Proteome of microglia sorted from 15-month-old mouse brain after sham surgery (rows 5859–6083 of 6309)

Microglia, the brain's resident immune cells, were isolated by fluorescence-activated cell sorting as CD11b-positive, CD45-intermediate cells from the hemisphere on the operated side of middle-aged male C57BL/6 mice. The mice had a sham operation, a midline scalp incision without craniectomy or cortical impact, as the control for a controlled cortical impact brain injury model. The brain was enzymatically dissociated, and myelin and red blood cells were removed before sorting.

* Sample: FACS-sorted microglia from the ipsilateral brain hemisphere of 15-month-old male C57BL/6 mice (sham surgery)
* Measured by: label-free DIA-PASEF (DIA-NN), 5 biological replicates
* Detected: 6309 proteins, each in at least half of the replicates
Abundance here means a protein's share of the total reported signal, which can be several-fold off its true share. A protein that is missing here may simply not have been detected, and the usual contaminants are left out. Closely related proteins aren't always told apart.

* Rnf11 (RING finger protein 11)	8.7 ppm
* Macir (Macrophage immunometabolism regulator)	8.7 ppm
* Hcfc2 (Host cell factor 2)	8.7 ppm
* Pdf (Peptide deformylase, mitochondrial)	8.7 ppm
* Abca2 (ATP-binding cassette sub-family A member 2)	8.7 ppm
* Nptx1 (Neuronal pentraxin-1)	8.7 ppm
* Pank4 (4'-phosphopantetheine phosphatase)	8.7 ppm
* Tbc1d4 (TBC1 domain family member 4)	8.7 ppm
* Gas7 (Growth arrest-specific protein 7)	8.6 ppm
* Brix1 (Ribosome biogenesis protein BRX1 homolog)	8.6 ppm
* Adam11 (Disintegrin and metalloproteinase domain-containing protein 11)	8.6 ppm
* Haus4 (HAUS augmin-like complex subunit 4)	8.6 ppm
* Col1a2 (Collagen alpha-2(I) chain)	8.6 ppm
* Rnf167 (E3 ubiquitin-protein ligase RNF167)	8.6 ppm
* Selenon (Selenoprotein N)	8.6 ppm
* Snx7 (Sorting nexin-7)	8.6 ppm
* Cep95 (Centrosomal protein of 95 kDa)	8.6 ppm
* Ptdss1 (Phosphatidylserine synthase 1)	8.6 ppm
* Kank3 (KN motif and ankyrin repeat domain-containing protein 3)	8.6 ppm
* Slc9a8 (Sodium/hydrogen exchanger 8)	8.6 ppm
* Nid2 (Nidogen-2)	8.6 ppm
* Esrra (Steroid hormone receptor ERR1)	8.5 ppm
* Rrp8 (Ribosomal RNA-processing protein 8)	8.5 ppm
* Slc9a6 (Sodium/hydrogen exchanger 6)	8.5 ppm
* Wdr41 (WD repeat-containing protein 41)	8.5 ppm
* Ttc28 (Tetratricopeptide repeat protein 28)	8.5 ppm
* Stat5a (Signal transducer and activator of transcription 5A)	8.5 ppm
* Efr3a (Protein EFR3 homolog A)	8.5 ppm
* Itga9 (Integrin alpha-9)	8.4 ppm
* Gng3 (Guanine nucleotide-binding protein G(I)/G(S)/G(O) subunit gamma-3)	8.4 ppm
* St3gal2 (CMP-N-acetylneuraminate-beta-galactosamide-alpha-2,3-sialyltransferase 2)	8.4 ppm
* Erc1 (ELKS/Rab6-interacting/CAST family member 1)	8.4 ppm
* Wdr46 (WD repeat-containing protein 46)	8.4 ppm
* Pus7l (Pseudouridylate synthase PUS7L)	8.4 ppm
* Ephx2 (Bifunctional epoxide hydrolase 2)	8.4 ppm
* Rai14 (Ankycorbin)	8.4 ppm
* Arrdc1 (Arrestin domain-containing protein 1)	8.4 ppm
* Kifap3 (Kinesin-associated protein 3)	8.4 ppm
* Impdh1 (Inosine-5'-monophosphate dehydrogenase 1)	8.4 ppm
* Il1rap (Interleukin-1 receptor accessory protein)	8.3 ppm
* Serpinb13 (Serpin B13)	8.3 ppm
* Hebp2 (Heme-binding protein 2)	8.3 ppm
* Agpat4 (1-acyl-sn-glycerol-3-phosphate acyltransferase delta)	8.3 ppm
* Filip1l (Filamin A-interacting protein 1-like)	8.3 ppm
* Mrps15 (Small ribosomal subunit protein uS15m)	8.3 ppm
* Elf4 (ETS-related transcription factor Elf-4)	8.3 ppm
* Znf281 (Zinc finger protein 281)	8.2 ppm
* Haus7 (HAUS augmin-like complex subunit 7)	8.2 ppm
* Pigg (Phosphatidylinositol glycan anchor biosynthesis, class G)	8.2 ppm
* Crocc2 (Ciliary rootlet coiled-coil protein 2)	8.2 ppm
* Myh14 (Myosin-14)	8.2 ppm
* Trappc14 (Trafficking protein particle complex subunit 14)	8.2 ppm
* Ptgis (Prostacyclin synthase)	8.2 ppm
* Ppm1m (Protein phosphatase 1M)	8.2 ppm
* Ank3 (Ankyrin-3)	8.2 ppm
* Pnisr (Arginine/serine-rich protein PNISR)	8.2 ppm
* Dtd2 (D-aminoacyl-tRNA deacylase 2)	8.2 ppm
* Sike1 (Suppressor of IKBKE 1)	8.2 ppm
* Wdr73 (Integrator complex assembly factor WDR73)	8.2 ppm
* Mapda (N6-Methyl-AMP deaminase)	8.2 ppm
* Fn3k (Fructosamine-3-kinase)	8.1 ppm
* Dis3l (DIS3-like exonuclease 1)	8.1 ppm
* Tmem59 (Transmembrane protein 59)	8.1 ppm
* Polr2m (Polymerase (RNA) II (DNA directed) polypeptide M)	8.1 ppm
* Pex13 (Peroxisomal membrane protein PEX13)	8.1 ppm
* Cox16 (Cytochrome c oxidase assembly protein COX16 homolog, mitochondrial)	8.1 ppm
* Klhdc4 (Kelch domain-containing protein 4)	8.1 ppm
* Map4k5 (Mitogen-activated protein kinase kinase kinase kinase 5)	8.1 ppm
* Txlng (Gamma-taxilin)	8.1 ppm
* Gys1 (Glycogen [starch] synthase, muscle)	8.1 ppm
* Med27 (Mediator of RNA polymerase II transcription subunit 27)	8.1 ppm
* Nob1 (RNA-binding protein NOB1)	8.1 ppm
* Eri1 (3'-5' exoribonuclease 1)	8.1 ppm
* Ppp1r11 (E3 ubiquitin-protein ligase PPP1R11)	8.1 ppm
* Gba2 (Non-lysosomal glucosylceramidase)	8 ppm
* Slco1a6 (Solute carrier organic anion transporter family member 1A6)	8 ppm
* Stk16 (Serine/threonine-protein kinase 16)	8 ppm
* Eppk1 (Epiplakin)	8 ppm
* Taf1 (Transcription initiation factor TFIID subunit 1)	8 ppm
* Patl1 (Protein PAT1 homolog 1)	8 ppm
* Znf131 (Zinc finger protein 131)	8 ppm
* Ankrd13d (Ankyrin repeat domain-containing protein 13D)	7.9 ppm
* Cpeb4 (Cytoplasmic polyadenylation element-binding protein 4)	7.9 ppm
* Clec2d (C-type lectin domain family 2 member D)	7.9 ppm
* Recql (ATP-dependent DNA helicase Q1)	7.9 ppm
* Cobll1 (Cordon-bleu protein-like 1)	7.9 ppm
* Dph1 (2-(3-amino-3-carboxypropyl)histidine synthase subunit 1)	7.9 ppm
* Ipo11 (Importin-11)	7.9 ppm
* Irs1 (Insulin receptor substrate 1)	7.9 ppm
* Carnmt1 (Carnosine N-methyltransferase)	7.9 ppm
* Serpina3n (Serine protease inhibitor A3N)	7.9 ppm
* Acd (Adrenocortical dysplasia protein)	7.9 ppm
* Zbtb33 (Transcriptional regulator Kaiso)	7.9 ppm
* Snph (Syntaphilin)	7.9 ppm
* Eif2d (Eukaryotic translation initiation factor 2D)	7.9 ppm
* Dhcr7 (7-dehydrocholesterol reductase)	7.9 ppm
* Ing5 (Inhibitor of growth protein 5)	7.8 ppm
* Ppfibp2 (Liprin-beta-2)	7.8 ppm
* Edem2 (ER degradation-enhancing alpha-mannosidase-like protein 2)	7.8 ppm
* Znf106 (Zinc finger protein 106)	7.8 ppm
* Large1 (Xylosyl- and glucuronyltransferase LARGE1)	7.8 ppm
* Sh3bp2 (SH3 domain-binding protein 2)	7.8 ppm
* Pars2 (Probable proline--tRNA ligase, mitochondrial)	7.8 ppm
* Daam1 (Disheveled-associated activator of morphogenesis 1)	7.8 ppm
* Kcnj10 (ATP-sensitive inward rectifier potassium channel 10)	7.8 ppm
* Nlrp10 (NACHT, LRR and PYD domains-containing protein 10)	7.8 ppm
* Arhgef10l (Rho guanine nucleotide exchange factor 10-like protein)	7.7 ppm
* Hapln4 (Hyaluronan and proteoglycan link protein 4)	7.7 ppm
* Dph7 (Diphthine methyltransferase)	7.7 ppm
* Gprasp2 (G-protein coupled receptor-associated sorting protein 2)	7.7 ppm
* Sik3 (Serine/threonine-protein kinase SIK3)	7.7 ppm
* Serpinb5 (Serpin B5)	7.7 ppm
* Slamf6 (SLAM family member 6)	7.7 ppm
* Q5EBG8 (Uncharacterized protein C1orf50 homolog)	7.7 ppm
* Bcl2l11 (Bcl-2-like protein 11)	7.6 ppm
* Prmt9 (Protein arginine N-methyltransferase 9)	7.6 ppm
* Slc41a3 (Solute carrier family 41 member 3)	7.6 ppm
* Pomgnt2 (Protein O-linked-mannose beta-1,4-N-acetylglucosaminyltransferase 2)	7.6 ppm
* Pan2 (PAN2-PAN3 deadenylation complex catalytic subunit Pan2)	7.6 ppm
* Micall1 (MICAL-like protein 1)	7.6 ppm
* Fbxl17 (F-box/LRR-repeat protein 17)	7.6 ppm
* Dock6 (Dedicator of cytokinesis protein 6)	7.5 ppm
* Ctif (CBP80/20-dependent translation initiation factor)	7.5 ppm
* Smarcad1 (SWI/SNF-related matrix-associated actin-dependent regulator of chromatin subfamily A containing DEAD/H box 1)	7.5 ppm
* Gm7694 (Predicted gene 7694)	7.5 ppm
* Sos2 (Son of sevenless homolog 2)	7.5 ppm
* Kpna2 (Importin subunit alpha-1)	7.5 ppm
* Dusp23 (Dual specificity protein phosphatase 23)	7.5 ppm
* Add2 (Beta-adducin)	7.5 ppm
* Mto1 (5-taurinomethyluridine-[tRNA] synthase subunit MTO1, mitochondrial)	7.5 ppm
* Paxip1 (PAX-interacting protein 1)	7.5 ppm
* Kmt2e (Inactive histone-lysine N-methyltransferase 2E)	7.5 ppm
* Nhej1 (Non-homologous end-joining factor 1)	7.4 ppm
* Kdm5b (Lysine-specific demethylase 5B)	7.4 ppm
* Hba-a1 (Alpha globin 1)	7.4 ppm
* Malt1 (Mucosa-associated lymphoid tissue lymphoma translocation protein 1 homolog)	7.4 ppm
* Calb1 (Calbindin)	7.4 ppm
* Akap5 (A-kinase anchor protein 5)	7.4 ppm
* Slc1a4 (Neutral amino acid transporter A)	7.3 ppm
* Ubac1 (Ubiquitin-associated domain-containing protein 1)	7.3 ppm
* Agpat5 (1-acyl-sn-glycerol-3-phosphate acyltransferase epsilon)	7.3 ppm
* Galnt16 (Polypeptide N-acetylgalactosaminyltransferase 16)	7.3 ppm
* Ube2l6 (Ubiquitin/ISG15-conjugating enzyme E2 L6)	7.3 ppm
* Wdr59 (GATOR2 complex protein WDR59)	7.3 ppm
* Ppm1d (Protein phosphatase 1D)	7.3 ppm
* Trim8 (E3 ubiquitin-protein ligase TRIM8)	7.3 ppm
* Zfp644 (Zinc finger protein 644)	7.3 ppm
* Cog8 (Conserved oligomeric Golgi complex subunit 8)	7.2 ppm
* Xpo5 (Exportin-5)	7.2 ppm
* Zfc3h1 (Zinc finger, C3H1-type containing)	7.2 ppm
* Icam2 (Intercellular adhesion molecule 2)	7.2 ppm
* Polr3g (DNA-directed RNA polymerase III subunit RPC7)	7.2 ppm
* Rpusd2 (Pseudouridylate synthase RPUSD2)	7.2 ppm
* Nudt7 (Peroxisomal coenzyme A diphosphatase NUDT7)	7.2 ppm
* Mthfr (Methylenetetrahydrofolate reductase (NADPH))	7.2 ppm
* Znf219 (Zinc finger protein 219)	7.2 ppm
* Lsm5 (U6 snRNA-associated Sm-like protein LSm5)	7.2 ppm
* Acvrl1 (Activin receptor type-1-like)	7.2 ppm
* Hdac8 (Histone deacetylase 8)	7.2 ppm
* Snx24 (Sorting nexin-24)	7.1 ppm
* Lyst (Lysosomal-trafficking regulator)	7.1 ppm
* Zbtb2 (Zinc finger and BTB domain containing 2)	7.1 ppm
* Tbc1d1 (TBC1 domain family member 1)	7.1 ppm
* Atl1 (Atlastin-1)	7.1 ppm
* Dtna (Dystrobrevin alpha)	7.1 ppm
* Ifi207 (Interferon activated gene 207)	7.1 ppm
* Prkar2b (cAMP-dependent protein kinase type II-beta regulatory subunit)	7.1 ppm
* Ogfod3 (2-oxoglutarate and iron-dependent oxygenase domain-containing protein 3)	7.1 ppm
* Chd7 (Chromodomain-helicase-DNA-binding protein 7)	7.1 ppm
* Nlrp3 (NACHT, LRR and PYD domains-containing protein 3)	7 ppm
* Zcchc17 (Zinc finger CCHC domain-containing protein 17)	7 ppm
* Sorbs3 (Vinexin)	7 ppm
* Triobp (TRIO and F-actin-binding protein)	7 ppm
* Apbb2 (Amyloid beta precursor protein binding family B member 2)	7 ppm
* Axin1 (Axin-1)	7 ppm
* Tubgcp4 (Gamma-tubulin complex component 4)	7 ppm
* Fkbpl (FK506-binding protein-like)	7 ppm
* Gpcpd1 (Glycerophosphocholine phosphodiesterase GPCPD1)	7 ppm
* Rexo4 (RNA exonuclease 4)	7 ppm
* Haus3 (HAUS augmin-like complex subunit 3)	6.9 ppm
* Ascc3 (Activating signal cointegrator 1 complex subunit 3)	6.9 ppm
* Txnip (Thioredoxin-interacting protein)	6.9 ppm
* Sharpin (Sharpin)	6.9 ppm
* Rapgef6 (Rap guanine nucleotide exchange factor (GEF) 6)	6.9 ppm
* Zwint (Outer kinetochore KNL1 complex subunit ZWINT)	6.9 ppm
* Ralgapa1 (Ral GTPase-activating protein subunit alpha-1)	6.9 ppm
* Limd1 (LIM domain-containing protein 1)	6.8 ppm
* Trim35 (E3 ubiquitin-protein ligase TRIM35)	6.8 ppm
* Kct2 (Keratinocyte-associated transmembrane protein 2)	6.8 ppm
* Phyh (Phytanoyl-CoA dioxygenase, peroxisomal)	6.8 ppm
* Ap4b1 (AP-4 complex subunit beta-1)	6.8 ppm
* Abl2 (Tyrosine-protein kinase ABL2)	6.8 ppm
* Tefm (Transcription elongation factor, mitochondrial)	6.8 ppm
* Zfp292 (Zinc finger protein 292)	6.8 ppm
* Nt5e (5'-nucleotidase)	6.7 ppm
* Eif2ak4 (eIF-2-alpha kinase GCN2)	6.7 ppm
* Myadm (Myeloid-associated differentiation marker)	6.7 ppm
* Myo7a (Unconventional myosin-VIIa)	6.7 ppm
* P84750 (Ig kappa chain V region Mem5)	6.7 ppm
* Rnf169 (E3 ubiquitin-protein ligase RNF169)	6.7 ppm
* Ice1 (Little elongation complex subunit 1)	6.7 ppm
* Mbip (MAP3K12-binding inhibitory protein 1)	6.7 ppm
* Atp9a (Probable phospholipid-transporting ATPase IIA)	6.7 ppm
* Il13ra1 (Interleukin-13 receptor subunit alpha-1)	6.7 ppm
* Klf12 (Krueppel-like factor 12)	6.7 ppm
* Txndc15 (Thioredoxin domain-containing protein 15)	6.6 ppm
* Echdc2 (Enoyl-CoA hydratase domain-containing protein 2, mitochondrial)	6.6 ppm
* Crlf2 (Cytokine receptor-like factor 2)	6.6 ppm
* Igf2r (Cation-independent mannose-6-phosphate receptor)	6.6 ppm
* Rubcnl (Protein associated with UVRAG as autophagy enhancer)	6.6 ppm
* Rsl24d1 (Probable ribosome biogenesis protein RLP24)	6.6 ppm
* Cop1 (E3 ubiquitin-protein ligase COP1)	6.6 ppm
* Foxred1 (FAD-dependent oxidoreductase domain-containing protein 1)	6.6 ppm
* Marchf5 (E3 ubiquitin-protein ligase MARCHF5)	6.5 ppm
* Elac1 (Zinc phosphodiesterase ELAC protein 1)	6.5 ppm
* Card6 (Caspase recruitment domain family, member 6)	6.5 ppm
* Lyar (Cell growth-regulating nucleolar protein)	6.5 ppm
* Gtf2h1 (General transcription factor IIH subunit 1)	6.5 ppm
* Stx3 (Syntaxin-3)	6.5 ppm
* Lipt1 (Lipoyl amidotransferase LIPT1, mitochondrial)	6.5 ppm
* Kif1a (Kinesin-like protein KIF1A)	6.5 ppm
* Znf638 (Zinc finger protein 638)	6.5 ppm
* Rftn1 (Raftlin)	6.5 ppm
* Sik2 (Serine/threonine-protein kinase SIK2)	6.4 ppm
* Znf639 (Zinc finger protein 639)	6.4 ppm